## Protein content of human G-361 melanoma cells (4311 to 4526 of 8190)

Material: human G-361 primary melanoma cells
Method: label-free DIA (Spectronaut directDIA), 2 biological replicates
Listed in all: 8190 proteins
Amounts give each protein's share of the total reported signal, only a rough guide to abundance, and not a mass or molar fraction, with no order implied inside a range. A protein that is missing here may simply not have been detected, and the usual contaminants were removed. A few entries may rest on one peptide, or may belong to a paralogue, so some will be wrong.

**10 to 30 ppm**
ABR – Active breakpoint cluster region-related protein [Q12979]
ACTA2 – Actin, aortic smooth muscle [P62736]
ADA – Adenosine deaminase [P00813]
ADCY4 – Adenylate cyclase type 4 [Q8NFM4]
ADGRG6 – Adhesion G-protein coupled receptor G6 [Q86SQ4]
AGO2 – Protein argonaute-2 [Q9UKV8]
ALKBH5 – RNA demethylase ALKBH5 [Q6P6C2]
AP5Z1 – AP-5 complex subunit zeta-1 [O43299]
APIP – Methylthioribulose-1-phosphate dehydratase [Q96GX9]
ARAF – Serine/threonine-protein kinase A-Raf [P10398]
ARHGDIB – Rho GDP-dissociation inhibitor 2 [P52566]
ATF7 – Cyclic AMP-dependent transcription factor ATF-7 [P17544]
ATG13 – Autophagy-related protein 13 [O75143]
ATG5 – Autophagy protein 5 [Q9H1Y0]
ATXN3 – Ataxin-3 [P54252]
ATXN7L3B – Ataxin-7-like protein 3B [Q96GX2]
AVEN – Cell death regulator Aven [Q9NQS1]
BLOC1S1 – Biogenesis of lysosome-related organelles complex 1 subunit 1 [P78537]
BMP2K – BMP-2-inducible protein kinase [Q9NSY1]
BRI3BP – BRI3-binding protein [Q8WY22]
BRMS1L – Breast cancer metastasis-suppressor 1-like protein [Q5PSV4]
C7orf25 – UPF0415 protein C7orf25 [Q9BPX7]
CARD19 – Caspase recruitment domain-containing protein 19 [Q96LW7]
CCDC127 – Coiled-coil domain-containing protein 127 [Q96BQ5]
CD151 – CD151 antigen [P48509]
CD82 – CD82 antigen [P27701]
CDC42BPA – Serine/threonine-protein kinase MRCK alpha [Q5VT25]
CEBPZOS – Protein CEBPZOS [A8MTT3]
CEND1 – Cell cycle exit and neuronal differentiation protein 1 [Q8N111]
CHM – Rab proteins geranylgeranyltransferase component A 1 [P24386]
CHML – Rab proteins geranylgeranyltransferase component A 2 [P26374]
CHRAC1 – Chromatin accessibility complex protein 1 [Q9NRG0]
CIP2A – Protein CIP2A [Q8TCG1]
CISD3 – CDGSH iron-sulfur domain-containing protein 3, mitochondrial [P0C7P0]
CNOT7 – CCR4-NOT transcription complex subunit 7 [Q9UIV1]
COG2 – Conserved oligomeric Golgi complex subunit 2 [Q14746]
COG3 – Conserved oligomeric Golgi complex subunit 3 [Q96JB2]
COMMD10 – COMM domain-containing protein 10 [Q9Y6G5]
COX14 – Cytochrome c oxidase assembly protein COX14 [Q96I36]
CRTC1 – CREB-regulated transcription coactivator 1 [Q6UUV9]
CTTNBP2NL – CTTNBP2 N-terminal-like protein [Q9P2B4]
CYHR1 – Cysteine and histidine-rich protein 1 [Q6ZMK1]
DAGLB – Diacylglycerol lipase-beta [Q8NCG7]
DCAKD – Dephospho-CoA kinase domain-containing protein [Q8WVC6]
DDX52 – Probable ATP-dependent RNA helicase DDX52 [Q9Y2R4]
DDX55 – ATP-dependent RNA helicase DDX55 [Q8NHQ9]
DERL2 – Derlin-2 [Q9GZP9]
DIPK1B – Divergent protein kinase domain 1B [Q5VUD6]
DNAJB14 – DnaJ homolog subfamily B member 14 [Q8TBM8]
DSG2 – Desmoglein-2 [Q14126]
ECM1 – Extracellular matrix protein 1 [Q16610]
EGLN1 – Egl nine homolog 1 [Q9GZT9]
EHBP1L1 – EH domain-binding protein 1-like protein 1 [Q8N3D4]
EHMT1 – Histone-lysine N-methyltransferase EHMT1 [Q9H9B1]
EPDR1 – Mammalian ependymin-related protein 1 [Q9UM22]
EXOC6 – Exocyst complex component 6 [Q8TAG9]
FAM177A1 – Protein FAM177A1 [Q8N128]
FAM76A – Protein FAM76A [Q8TAV0]
FAM83H – Protein FAM83H [Q6ZRV2]
FARP1 – FERM, ARHGEF and pleckstrin domain-containing protein 1 [Q9Y4F1]
FASTKD1 – FAST kinase domain-containing protein 1, mitochondrial [Q53R41]
FBXO2 – F-box only protein 2 [Q9UK22]
FOCAD – Focadhesin [Q5VW36]
FZD3 – Frizzled-3 [Q9NPG1]
G6PC3 – Glucose-6-phosphatase 3 [Q9BUM1]
GATC – Glutamyl-tRNA(Gln) amidotransferase subunit C, mitochondrial [O43716]
GIT2 – ARF GTPase-activating protein GIT2 [Q14161]
GNL3L – Guanine nucleotide-binding protein-like 3-like protein [Q9NVN8]
GNPTAB – N-acetylglucosamine-1-phosphotransferase subunits alpha/beta [Q3T906]
GPHN – Gephyrin [Q9NQX3]
GPR108 – Protein GPR108 [Q9NPR9]
GPR89A/GPR89B – Golgi pH regulator A [B7ZAQ6]
GRK2 – Beta-adrenergic receptor kinase 1 [P25098]
GSTT2/GSTT2B – Glutathione S-transferase theta-2 [P0CG29]
GTF2A1 – Transcription initiation factor IIA subunit 1 [P52655]
GTF2H3 – General transcription factor IIH subunit 3 [Q13889]
HDAC6 – Protein deacetylase HDAC6 [Q9UBN7]
HDAC7 – Histone deacetylase 7 [Q8WUI4]
HEATR5B – HEAT repeat-containing protein 5B [Q9P2D3]
HPDL – 4-hydroxyphenylpyruvate dioxygenase-like protein [Q96IR7]
IKBKB – Inhibitor of nuclear factor kappa-B kinase subunit beta [O14920]
IMPA2 – Inositol monophosphatase 2 [O14732]
INTS10 – Integrator complex subunit 10 [Q9NVR2]
IPO13 – Importin-13 [O94829]
IQGAP2 – Ras GTPase-activating-like protein IQGAP2 [Q13576]
IRS2 – Insulin receptor substrate 2 [Q9Y4H2]
ISCA1 – Iron-sulfur cluster assembly 1 homolog, mitochondrial [Q9BUE6]
ITGA6 – Integrin alpha-6 [P23229]
ITSN1 – Intersectin-1 [Q15811]
JUP – Junction plakoglobin [P14923]
KDM2A – Lysine-specific demethylase 2A [Q9Y2K7]
KIF1A – Kinesin-like protein KIF1A [Q12756]
KNTC1 – Kinetochore-associated protein 1 [P50748]
LAMC1 – Laminin subunit gamma-1 [P11047]
LCP2 – Lymphocyte cytosolic protein 2 [Q13094]
LRRC20 – Leucine-rich repeat-containing protein 20 [Q8TCA0]
LY6E – Lymphocyte antigen 6E [Q16553]
MAP7D1 – MAP7 domain-containing protein 1 [Q3KQU3]
MED20 – Mediator of RNA polymerase II transcription subunit 20 [Q9H944]
MED23 – Mediator of RNA polymerase II transcription subunit 23 [Q9ULK4]
MED25 – Mediator of RNA polymerase II transcription subunit 25 [Q71SY5]
MED4 – Mediator of RNA polymerase II transcription subunit 4 [Q9NPJ6]
METAP2 – Methionine aminopeptidase 2 [P50579]
METTL13 – eEF1A lysine and N-terminal methyltransferase [Q8N6R0]
METTL16 – RNA N(6)-adenosine-methyltransferase METTL16 [Q86W50]
MGAT2 – Alpha-1,6-mannosyl-glycoprotein 2-beta-N-acetylglucosaminyltransferase [Q10469]
MICOS10 – MICOS complex subunit MIC10 [Q5TGZ0]
MON1A – Vacuolar fusion protein MON1 homolog A [Q86VX9]
MORF4L1 – Mortality factor 4-like protein 1 [Q9UBU8]
MOSPD2 – Motile sperm domain-containing protein 2 [Q8NHP6]
MPHOSPH8 – M-phase phosphoprotein 8 [Q99549]
MRPL30 – Large ribosomal subunit protein uL30m [Q8TCC3]
MRPL40 – Large ribosomal subunit protein mL40 [Q9NQ50]
MRPL42 – Large ribosomal subunit protein mL42 [Q9Y6G3]
MSI1 – RNA-binding protein Musashi homolog 1 [O43347]
MSRB2 – Methionine-R-sulfoxide reductase B2, mitochondrial [Q9Y3D2]
MST1L – Putative macrophage stimulating 1-like protein [Q2TV78]
MT-CO3 – Cytochrome c oxidase subunit 3 [P00414]
MTFR2 – Mitochondrial fission regulator 2 [Q6P444]
MTIF3 – Translation initiation factor IF-3, mitochondrial [Q9H2K0]
MTMR14 – Phosphatidylinositol-3,5-bisphosphate 3-phosphatase MTMR14 [Q8NCE2]
NAA35 – N-alpha-acetyltransferase 35, NatC auxiliary subunit [Q5VZE5]
NBL1 – Neuroblastoma suppressor of tumorigenicity 1 [P41271]
NCKIPSD – NCK-interacting protein with SH3 domain [Q9NZQ3]
NDE1 – Nuclear distribution protein nudE homolog 1 [Q9NXR1]
NHSL1 – NHS-like protein 1 [Q5SYE7]
NIPBL – Nipped-B-like protein [Q6KC79]
NOB1 – RNA-binding protein NOB1 [Q9ULX3]
NOMO3/NOMO2 – BOS complex subunit NOMO3 [P69849]
NOP9 – Nucleolar protein 9 [Q86U38]
NRF1 – Nuclear respiratory factor 1 [Q16656]
NSRP1 – Nuclear speckle splicing regulatory protein 1 [Q9H0G5]
NUP210 – Nuclear pore membrane glycoprotein 210 [Q8TEM1]
NXN – Nucleoredoxin [Q6DKJ4]
ORC5 – Origin recognition complex subunit 5 [O43913]
ORMDL2 – ORM1-like protein 2 [Q53FV1]
OS9 – Protein OS-9 [Q13438]
PAIP2 – Polyadenylate-binding protein-interacting protein 2 [Q9BPZ3]
PALLD – Palladin [Q8WX93]
PARP4 – Protein mono-ADP-ribosyltransferase PARP4 [Q9UKK3]
PCID2 – PCI domain-containing protein 2 [Q5JVF3]
PDCD2L – Programmed cell death protein 2-like [Q9BRP1]
PEX13 – Peroxisomal membrane protein PEX13 [Q92968]
PIK3CB – Phosphatidylinositol 4,5-bisphosphate 3-kinase catalytic subunit beta isoform [P42338]
PLD1 – Phospholipase D1 [Q13393]
PLGRKT – Plasminogen receptor (KT) [Q9HBL7]
PNPLA7 – Patatin-like phospholipase domain-containing protein 7 [Q6ZV29]
POLE4 – DNA polymerase epsilon subunit 4 [Q9NR33]
POLG – DNA polymerase subunit gamma-1 [P54098]
PPP1R3D – Protein phosphatase 1 regulatory subunit 3D [O95685]
PRAME – Melanoma antigen preferentially expressed in tumors [P78395]
PSEN2 – Presenilin-2 [P49810]
PXN – Paxillin [P49023]
R3HDM4 – R3H domain-containing protein 4 [Q96D70]
RAB34 – Ras-related protein Rab-34 [Q9BZG1]
RAB8B – Ras-related protein Rab-8B [Q92930]
RALBP1 – RalA-binding protein 1 [Q15311]
RBMS2 – RNA-binding motif, single-stranded-interacting protein 2 [Q15434]
RCOR3 – REST corepressor 3 [Q9P2K3]
RIPOR1 – Rho family-interacting cell polarization regulator 1 [Q6ZS17]
RMND5A – E3 ubiquitin-protein transferase RMND5A [Q9H871]
RNF40 – E3 ubiquitin-protein ligase BRE1B [O75150]
RPTOR – Regulatory-associated protein of mTOR [Q8N122]
RPUSD3 – Mitochondrial mRNA pseudouridine synthase RPUSD3 [Q6P087]
RRM2B – Ribonucleoside-diphosphate reductase subunit M2 B [Q7LG56]
SCAMP1 – Secretory carrier-associated membrane protein 1 [O15126]
SERINC1 – Serine incorporator 1 [Q9NRX5]
SIRT5 – NAD-dependent protein deacylase sirtuin-5, mitochondrial [Q9NXA8]
SLC11A2 – Natural resistance-associated macrophage protein 2 [P49281]
SLC25A10 – Mitochondrial dicarboxylate carrier [Q9UBX3]
SLU7 – Pre-mRNA-splicing factor SLU7 [O95391]
SPC24 – Kinetochore protein Spc24 [Q8NBT2]
SPHK1 – Sphingosine kinase 1 [Q9NYA1]
SRP19 – Signal recognition particle 19 kDa protein [P09132]
ST3GAL4 – CMP-N-acetylneuraminate-beta-galactosamide-alpha-2,3-sialyltransferase 4 [Q11206]
STK38L – Serine/threonine-protein kinase 38-like [Q9Y2H1]
STX5 – Syntaxin-5 [Q13190]
STX8 – Syntaxin-8 [Q9UNK0]
STXBP2 – Syntaxin-binding protein 2 [Q15833]
SUGP1 – SURP and G-patch domain-containing protein 1 [Q8IWZ8]
SYNGR1 – Synaptogyrin-1 [O43759]
TAF6 – Transcription initiation factor TFIID subunit 6 [P49848]
TAOK1 – Serine/threonine-protein kinase TAO1 [Q7L7X3]
TASOR – Protein TASOR [Q9UK61]
TBC1D25 – TBC1 domain family member 25 [Q3MII6]
TERF2IP – Telomeric repeat-binding factor 2-interacting protein 1 [Q9NYB0]
TFAP2C – Transcription factor AP-2 gamma [Q92754]
TGFBRAP1 – Transforming growth factor-beta receptor-associated protein 1 [Q8WUH2]
THEMIS2 – Protein THEMIS2 [Q5TEJ8]
TIMM10B – Mitochondrial import inner membrane translocase subunit Tim10 B [Q9Y5J6]
TIMP1 – Metalloproteinase inhibitor 1 [P01033]
TMEM104 – Transmembrane protein 104 [Q8NE00]
TMX4 – Thioredoxin-related transmembrane protein 4 [Q9H1E5]
TNRC6B – Trinucleotide repeat-containing gene 6B protein [Q9UPQ9]
TOR1B – Torsin-1B [O14657]
TRIP4 – Activating signal cointegrator 1 [Q15650]
TRMT5 – tRNA (guanine(37)-N(1))-methyltransferase [Q32P41]
TTLL11 – Tubulin polyglutamylase TTLL11 [Q8NHH1]
TUSC3 – Dolichyl-diphosphooligosaccharide--protein glycosyltransferase subunit TUSC3 [Q13454]
TUT7 – Terminal uridylyltransferase 7 [Q5VYS8]
UBR1 – E3 ubiquitin-protein ligase UBR1 [Q8IWV7]
UPF2 – Regulator of nonsense transcripts 2 [Q9HAU5]
URB2 – Unhealthy ribosome biogenesis protein 2 homolog [Q14146]
USP32 – Ubiquitin carboxyl-terminal hydrolase 32 [Q8NFA0]
USP34 – Ubiquitin carboxyl-terminal hydrolase 34 [Q70CQ2]
UTP11 – Probable U3 small nucleolar RNA-associated protein 11 [Q9Y3A2]
WDR25 – WD repeat-containing protein 25 [Q64LD2]
WDR44 – WD repeat-containing protein 44 [Q5JSH3]
WWTR1 – WW domain-containing transcription regulator protein 1 [Q9GZV5]
YRDC – Threonylcarbamoyl-AMP synthase [Q86U90]
ZFP91 – E3 ubiquitin-protein ligase ZFP91 [Q96JP5]
ZMYM2 – Zinc finger MYM-type protein 2 [Q9UBW7]
ZMYM3 – Zinc finger MYM-type protein 3 [Q14202]
ZNF24 – Zinc finger protein 24 [P17028]
ZNF687 – Zinc finger protein 687 [Q8N1G0]
ZNF732/ZNF141/ZNF718/… – Zinc finger protein 732 [B4DXR9]